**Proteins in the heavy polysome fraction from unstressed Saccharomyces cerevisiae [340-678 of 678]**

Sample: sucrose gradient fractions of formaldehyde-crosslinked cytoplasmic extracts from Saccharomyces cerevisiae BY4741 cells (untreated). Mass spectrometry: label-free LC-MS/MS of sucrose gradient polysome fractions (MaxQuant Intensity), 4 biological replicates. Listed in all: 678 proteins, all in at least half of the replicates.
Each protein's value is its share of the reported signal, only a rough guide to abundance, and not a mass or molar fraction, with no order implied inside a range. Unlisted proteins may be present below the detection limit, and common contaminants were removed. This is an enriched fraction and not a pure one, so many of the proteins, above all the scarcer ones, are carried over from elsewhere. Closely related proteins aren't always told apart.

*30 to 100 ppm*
symbol	protein_name
ACS2	Acetyl-coenzyme A synthetase 2
ADE1	Phosphoribosylaminoimidazole-succinocarboxamide synthase
ADH3	Alcohol dehydrogenase 3, mitochondrial
AIP1	Actin-interacting protein 1
ALD4	Potassium-activated aldehyde dehydrogenase, mitochondrial
APE2	Aminopeptidase 2, mitochondrial
APE3	Aminopeptidase Y
APT1	Adenine phosphoribosyltransferase 1
ARA1	D-arabinose dehydrogenase [NAD(P)+] heavy chain
ARC1	tRNA-aminoacylation cofactor ARC1
ARC19	Actin-related protein 2/3 complex subunit 4
ARG1	Argininosuccinate synthase
ARG5,6	Protein ARG5,6, mitochondrial
ASN1	Asparagine synthetase [glutamine-hydrolyzing] 1
ASP1	L-asparaginase 1
BDH1	(R,R)-butanediol dehydrogenase
BRE5	UBP3-associated protein BRE5
CAP1	F-actin-capping protein subunit alpha
CCT5	T-complex protein 1 subunit epsilon
CCT6	T-complex protein 1 subunit zeta
CHS5	Chitin biosynthesis protein CHS5
CRM1	Exportin-1
DBP5	ATP-dependent RNA helicase DBP5
DPM1	Dolichol-phosphate mannosyltransferase
DYS1	Deoxyhypusine synthase
ECM33	Cell wall protein ECM33
EMG1	Ribosomal RNA small subunit methyltransferase NEP1
ERG6	Sterol 24-C-methyltransferase ERG6
FAA4	Long-chain-fatty-acid--CoA ligase 4
FKS1	1,3-beta-glucan synthase component FKS1
FRS2	Phenylalanine--tRNA ligase alpha subunit
FUM1	Fumarate hydratase, mitochondrial
GDI1	Rab GDP-dissociation inhibitor
GLK1	Glucokinase-1
GLR1	Glutathione reductase
HIS1	ATP phosphoribosyltransferase
HPT1	Hypoxanthine-guanine phosphoribosyltransferase
HRI1	Protein HRI1
HSP104	Heat shock protein 104
HXK1	Hexokinase-1
IDH2	Isocitrate dehydrogenase [NAD] subunit 2, mitochondrial
IDP1	Isocitrate dehydrogenase [NADP], mitochondrial
ILV1	Threonine dehydratase, mitochondrial
IMD2	Inosine-5'-monophosphate dehydrogenase 2
KAR2	Endoplasmic reticulum chaperone BiP
KEL3	Kelch repeat-containing protein 3
KES1	Oxysterol-binding protein homolog 4
KGD2	Dihydrolipoyllysine-residue succinyltransferase component of 2-oxoglutarate dehydrogenase complex, mitochondrial
LEU4	2-isopropylmalate synthase
LHP1	La protein homolog
LSG1	Large subunit GTPase 1
LSM12	Protein LSM12
LSM4	LSM complex subunit LSM4
MAE1	NAD-dependent malic enzyme, mitochondrial
MKT1	Post-transcriptional regulator MKT1
MRN1	RNA-binding protein MRN1
NAT5	N-alpha-acetyltransferase NAT5
NCL1	Multisite-specific tRNA:(cytosine-C(5))-methyltransferase
NMD3	60S ribosomal export protein NMD3
NOP6	Nucleolar protein 6
NPT1	Nicotinate phosphoribosyltransferase
NTF2	Nuclear transport factor 2
NUG1	Nuclear GTP-binding protein NUG1
OYE2	NADPH dehydrogenase 2
PAA1	Polyamine N-acetyltransferase 1
PAT1	Deadenylation-dependent mRNA-decapping factor PAT1
PBP2	PAB1-binding protein 2
PDI1	Protein disulfide-isomerase
PEP4	Saccharopepsin
PFY1	Profilin
PHO88	SRP-independent targeting protein 3
PIL1	Sphingolipid long chain base-responsive protein PIL1
PNC1	Nicotinamidase
POP2	Poly(A) ribonuclease POP2
POR1	Non-selective voltage-gated ion channel 1
PRE1	Proteasome subunit beta type-4
PRE10	Probable proteasome subunit alpha type-7
PRE3	Proteasome subunit beta type-1
PRE5	Proteasome subunit alpha type-6
PRE6	Proteasome subunit alpha type-4
PRE7	Proteasome subunit beta type-6
PRE8	Proteasome subunit alpha type-2
PRE9	Proteasome subunit alpha type-3
PRO2	Gamma-glutamyl phosphate reductase
PRO3	Pyrroline-5-carboxylate reductase
PUF3	mRNA-binding protein PUF3
PUF4	Pumilio homology domain family member 4
PUP3	Proteasome subunit beta type-3
REE1	Regulation of enolase protein 1
RIB4	6,7-dimethyl-8-ribityllumazine synthase
RKI1	Ribose-5-phosphate isomerase
RNQ1	[PIN+] prion protein RNQ1
RNR1	Ribonucleoside-diphosphate reductase large chain 1
RPB2	DNA-directed RNA polymerase II subunit RPB2
RPC40	DNA-directed RNA polymerases I and III subunit RPAC1
RPL14B	Large ribosomal subunit protein eL14B
RPL37B	Large ribosomal subunit protein eL37B
RPN3	26S proteasome regulatory subunit RPN3
RPN6	26S proteasome regulatory subunit RPN6
RPT2	26S proteasome regulatory subunit 4 homolog
RVB2	RuvB-like protein 2
SAC1	Phosphatidylinositol-3-phosphatase SAC1
SAM4	Homocysteine S-methyltransferase 2
SBA1	Co-chaperone protein SBA1
SEC23	Protein transport protein SEC23
SEC26	Coatomer subunit beta
SER1	Phosphoserine aminotransferase
SGT2	Small glutamine-rich tetratricopeptide repeat-containing protein 2
SKI3	Superkiller protein 3
SOL3	6-phosphogluconolactonase 3
SVF1	Ceramide-binding protein SVF1
TIF11	Eukaryotic translation initiation factor 1A
TMA108	Protein TMA108
TMA64	Translation machinery-associated protein 64
TPS1	Alpha,alpha-trehalose-phosphate synthase [UDP-forming] 56 kDa subunit
TRM1	tRNA (guanine(26)-N(2))-dimethyltransferase, mitochondrial
TRP2	Anthranilate synthase component 1
TUF1	Elongation factor Tu, mitochondrial
TY1B-MR1/TY1B-BL	Transposon Ty1-MR1 Gag-Pol polyprotein
VCX1	Vacuolar calcium ion transporter
VMA13	V-type proton ATPase subunit H
VMA6	V-type proton ATPase subunit d
VPH1	V-type proton ATPase subunit a, vacuolar isoform
WRS1	Tryptophan--tRNA ligase, cytoplasmic
WTM1	Transcriptional modulator WTM1
YHB1	Flavohemoprotein
YLR179C	Uncharacterized protein YLR179C
YMR099C	Glucose-6-phosphate 1-epimerase
YMR315W	Uncharacterized protein YMR315W
YNK1	Nucleoside diphosphate kinase
YNL134C	Uncharacterized protein YNL134C
YNL247W	Cysteine--tRNA ligase
YPR1	Aldehyde reductase YPR1
YPT1	GTP-binding protein YPT1
YPT31/YPT32	GTP-binding protein YPT31/YPT8
YPT7	Ypt/Rab-type GTPase YPT7
YRB1	Ran-specific GTPase-activating protein 1
ZPR1	Zinc finger chaperone ZPR1

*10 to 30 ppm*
symbol	description
AAH1	Adenine deaminase
AAP1	Alanine/arginine aminopeptidase
ADE16	Bifunctional purine biosynthesis protein ADE16
ADE4	Amidophosphoribosyltransferase
AHA1	Hsp90 co-chaperone AHA1
ALD5	Aldehyde dehydrogenase 5, mitochondrial
APA1	Protein APA1
ARC35	Actin-related protein 2/3 complex subunit 2
ARG4	Argininosuccinate lyase
ARP2	Actin-related protein 2
ARP3	Actin-related protein 3
AVT7	Vacuolar amino acid transporter 7
CAF20	Cap-associated protein CAF20
CAR1	Arginase
CAR2	Ornithine aminotransferase
CCR4	CCR4-Not complex 3'-5'-exoribonuclease subunit Ccr4
COR1	Cytochrome b-c1 complex subunit 1, mitochondrial
CPR6	Peptidyl-prolyl cis-trans isomerase CPR6
DBP3	ATP-dependent RNA helicase DBP3
DCS1	m7GpppX diphosphatase
ECM32	Putative ATP-dependent RNA helicase ECM32
ELP2	Elongator complex protein 2
ELP3	Elongator complex protein 3
EMI2	Putative glucokinase-2
EMW1	Essential for maintenance of the cell wall protein 1
ERG11	Lanosterol 14-alpha demethylase CYP51
ERV29	ER-derived vesicles protein ERV29
EXG1	Glucan 1,3-beta-glucosidase I/II
FAA1	Long-chain-fatty-acid--CoA ligase 1
FRD1	Fumarate reductase 1
FSH1	Family of serine hydrolases 1
FUR1	Uracil phosphoribosyltransferase
GBP2	Serine/arginine (SR)-type shuttling mRNA binding protein GBP2
GET3	ATPase GET3
GLC7	Serine/threonine-protein phosphatase PP1-2
GPD2	Glycerol-3-phosphate dehydrogenase [NAD(+)] 2, mitochondrial
GPP2	Glycerol-1-phosphate phosphohydrolase 2
GRE3	NADPH-dependent aldose reductase GRE3
HAM1	Inosine triphosphate pyrophosphatase
HAS1	ATP-dependent RNA helicase HAS1
HCH1	Hsp90 co-chaperone HCH1
HEM1	5-aminolevulinate synthase, mitochondrial
HEM2	Delta-aminolevulinic acid dehydratase
HGH1	Protein HGH1
HHF1	Histone H4
HIS3	Imidazoleglycerol-phosphate dehydratase
HIS7	Imidazole glycerol phosphate synthase hisHF
HMF1	Protein HMF1
HMO1	High mobility group protein 1
HSP78	Heat shock protein 78, mitochondrial
HSP82	ATP-dependent molecular chaperone HSP82
HYR1	Glutathione peroxidase-like peroxiredoxin HYR1
IDH1	Isocitrate dehydrogenase [NAD] subunit 1, mitochondrial
IDI1	Isopentenyl-diphosphate delta-isomerase
IKI3	Elongator complex protein 1
ILV6	Acetolactate synthase small subunit, mitochondrial
KTR1	Alpha-1,2 mannosyltransferase KTR1
LAP3	Cysteine proteinase 1, mitochondrial
LSC1	Succinate--CoA ligase [ADP-forming] subunit alpha, mitochondrial
LSM1	LSM1-LSM7 complex subunit LSM1
LSP1	Sphingolipid long chain base-responsive protein LSP1
LYS12	Homoisocitrate dehydrogenase, mitochondrial
LYS2	L-2-aminoadipate reductase
LYS9	Saccharopine dehydrogenase [NADP(+), L-glutamate-forming]
MCA1	Metacaspase-1
MCK1	Protein kinase MCK1
MEU1	S-methyl-5'-thioadenosine phosphorylase
MNN5	Alpha-1,2-mannosyltransferase MNN5
MSH4	MutS protein homolog 4
MTC1	Maintenance of telomere capping protein 1
MYO2	Myosin-2
NAB6	RNA-binding protein NAB6
NAN1	NET1-associated nuclear protein 1
NAP1	Nucleosome assembly protein
NFS1	Cysteine desulfurase, mitochondrial
NIF3	NGG1-interacting factor 3
NSR1	Nuclear localization sequence-binding protein
OXP1	5-oxoprolinase
PAN5	2-dehydropantoate 2-reductase
PCM1	Phosphoacetylglucosamine mutase
PGM1	Phosphoglucomutase 1
PGM2	Phosphoglucomutase 2
POL30	Proliferating cell nuclear antigen
PRO1	Glutamate 5-kinase
PRP43	Pre-mRNA-splicing factor ATP-dependent RNA helicase PRP43
PRS1	Ribose-phosphate pyrophosphokinase 1
PRS3	Ribose-phosphate pyrophosphokinase 3
PRS4	Ribose-phosphate pyrophosphokinase 4
PSE1	Importin subunit beta-3
PSP2	Protein PSP2
PUP2	Proteasome subunit alpha type-5
PYC2	Pyruvate carboxylase 2
PYP1	Polyol phosphate phosphatase PYP1
QCR2	Cytochrome b-c1 complex subunit 2, mitochondrial
RBG2	Ribosome-interacting GTPase 2
RCO1	Transcriptional regulatory protein RCO1
RET1	DNA-directed RNA polymerase III subunit RPC2
RET2	Coatomer subunit delta
RPA43	DNA-directed RNA polymerase I subunit RPA43
RPA49	DNA-directed RNA polymerase I subunit RPA49
RPB5	DNA-directed RNA polymerases I, II, and III subunit RPABC1
RPC19	DNA-directed RNA polymerases I and III subunit RPAC2
RPN10	26S proteasome regulatory subunit RPN10
RPN11	Ubiquitin carboxyl-terminal hydrolase RPN11
RPN5	26S proteasome regulatory subunit RPN5
RPN7	26S proteasome regulatory subunit RPN7
RPN9	26S proteasome regulatory subunit RPN9
RPT5	26S proteasome regulatory subunit 6A
RPT6	26S proteasome regulatory subunit 8 homolog
RQC2	Ribosome quality control complex subunit 2
SEC4	Ras-related protein SEC4
SEC61	Protein transport protein SEC61
SEC7	ADP-ribosylation factor guanine nucleotide-exchange factor SEC7
SFA1	S-(hydroxymethyl)glutathione dehydrogenase
SHB17	Sedoheptulose 1,7-bisphosphatase
SKI2	Antiviral helicase SKI2
SKI8	Antiviral protein SKI8
SLH1	RQC trigger complex helicase SLH1
SRP1	Importin subunit alpha
SRV2	Adenylyl cyclase-associated protein
SSH1	Sec sixty-one protein homolog
SUI1	Eukaryotic translation initiation factor eIF-1
TIF6	Eukaryotic translation initiation factor 6
TPD3	Protein phosphatase PP2A regulatory subunit A
TRM82	tRNA (guanine-N(7)-)-methyltransferase non-catalytic subunit TRM82
TRP3	Multifunctional tryptophan biosynthesis protein
TRX1	Thioredoxin-1
UBC4/UBC5	Ubiquitin-conjugating enzyme E2 4
VMA4	V-type proton ATPase subunit E
VMA8	V-type proton ATPase subunit D
YDL086W	Putative carboxymethylenebutenolidase
YER156C	MYG1 protein YER156C
YLR419W	Putative ATP-dependent RNA helicase YLR419W

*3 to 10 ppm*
gene_name	description
ABP140	tRNA(Thr) (cytosine(32)-N(3))-methyltransferase
ACB1	Acyl-CoA-binding protein
ARC40	Actin-related protein 2/3 complex subunit 1
ARO3	Phospho-2-dehydro-3-deoxyheptonate aldolase, phenylalanine-inhibited
CPA1	Carbamoyl phosphate synthase arginine-specific small chain
CSE1	Importin alpha re-exporter
DST1	Transcription elongation factor S-II
EHT1	Medium-chain fatty acid ethyl ester synthase/esterase 2
FCY1	Cytosine deaminase
FPR2	Peptidyl-prolyl cis-trans isomerase FPR2
FPR3	Peptidyl-prolyl cis-trans isomerase
GAD1	Glutamate decarboxylase
GAS1	1,3-beta-glucanosyltransferase GAS1
GCD6	Translation initiation factor eIF2B subunit epsilon
GET4	Golgi to ER traffic protein 4
GLO3	ADP-ribosylation factor GTPase-activating protein GLO3
GSH2	Glutathione synthetase GSH2
HIS5	Histidinol-phosphate aminotransferase
HSP10	10 kDa heat shock protein, mitochondrial
HXT3	Low-affinity glucose transporter HXT3
KAP104	Importin subunit beta-2
KRE6	Beta-glucan synthesis-associated protein KRE6
KTR3	Probable mannosyltransferase KTR3
LAP2	Leucine aminopeptidase 2
LSM2	LSM complex subunit LSM2
LYS1	Saccharopine dehydrogenase [NAD(+), L-lysine-forming]
MDH1	Malate dehydrogenase, mitochondrial
MDH3	Malate dehydrogenase, peroxisomal
MET7	Folylpolyglutamate synthase
MNN9	Mannan polymerase complexes subunit MNN9
NAM7	ATP-dependent helicase NAM7
NCP1	NADPH--cytochrome P450 reductase
NIT3	Omega-amidase NIT3
NOP58	Nucleolar protein 58
PDX3	Pyridoxamine 5'-phosphate oxidase
PHO13	4-nitrophenylphosphatase
POB3	FACT complex subunit POB3
PST2	Protoplast secreted protein 2
PUP1	Proteasome subunit beta type-2
RHO1	GTP-binding protein RHO1
RPB8	DNA-directed RNA polymerases I, II, and III subunit RPABC3
RPN12	26S proteasome regulatory subunit RPN12
RPN8	26S proteasome regulatory subunit RPN8
RPT4	26S proteasome subunit RPT4
SAR1	Small COPII coat GTPase SAR1
SEC13	Protein transport protein SEC13
SEC24	Protein transport protein SEC24
SFB3	SED5-binding protein 3
SNF4	5'-AMP-activated protein kinase subunit gamma
SOD2	Superoxide dismutase [Mn], mitochondrial
SPF1	Endoplasmic reticulum transmembrane helix translocase
SRP68	Signal recognition particle subunit SRP68
TRM8	tRNA (guanine-N(7)-)-methyltransferase
TUB1	Tubulin alpha-1 chain
URA6	Uridylate kinase
YCR090C	UPF0587 protein YCR090C
YMR027W	Damage-control phosphatase YMR027W
YNL108C	Uncharacterized protein YNL108C
YOP1	Protein YOP1
YSA1	ADP-ribose pyrophosphatase

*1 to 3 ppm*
gene_name	name
GCD7	Translation initiation factor eIF2B subunit beta
HCR1	Eukaryotic translation initiation factor 3 subunit J
LSM5	LSM complex subunit LSM5
PRD1	Saccharolysin
RAD23	UV excision repair protein RAD23
TRM3	tRNA (guanosine(18)-2'-O)-methyltransferase
UBP6	Ubiquitin carboxyl-terminal hydrolase 6
VAC8	Vacuolar protein 8